Title: Vesicle transport v-SNARE protein VTI1, putative (PF3D7_1236000) in Plasmodium falciparum

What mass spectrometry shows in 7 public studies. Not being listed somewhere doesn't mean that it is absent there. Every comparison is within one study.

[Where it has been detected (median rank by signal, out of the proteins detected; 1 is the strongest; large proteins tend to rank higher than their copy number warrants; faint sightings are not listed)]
gametocytes	no. 1200 of 4300 (1 study)
stage V gametocytes	no. 1000 of 2300 (1 study)
cultured cells	no. 1400 of 3800 (2 studies, 1000 to 1800)
asexual blood stage (Plasmodium falciparum with Homo sapiens)	no. 2100 of 5900 (1 study)
cultured cells (Plasmodium falciparum with Homo sapiens)	no. 1500 of 2500 (1 study)

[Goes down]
Plasmodium falciparum gametocytes in cultured human red blood cells | GD1 knockout vs wild type, day 5 | 2× (n=5)

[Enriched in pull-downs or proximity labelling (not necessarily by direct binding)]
streptavidin pull-downs from asynchronous blood-stage Plasmodium falciparum parasites with endogenously tagged AP4 mu subunit and C-terminally fused miniTurbo | rapalog vs no rapalog (C-terminal miniTurbo) | 4.4× (n=2)
streptavidin pull-downs from asynchronous blood-stage Plasmodium falciparum parasites with endogenously tagged AP4 mu subunit and N-terminally fused miniTurbo | rapalog vs no rapalog (N-terminal miniTurbo) | 4.1× (n=2)
streptavidin pull-downs from Plasmodium falciparum PfPhIL1-BirA-GFP blood-stage parasites vs streptavidin pull-downs from Plasmodium falciparum 3D7 blood-stage parasites | PhIL1-BirA-GFP with biotin vs wild-type 3D7 with biotin | 18× (n=2)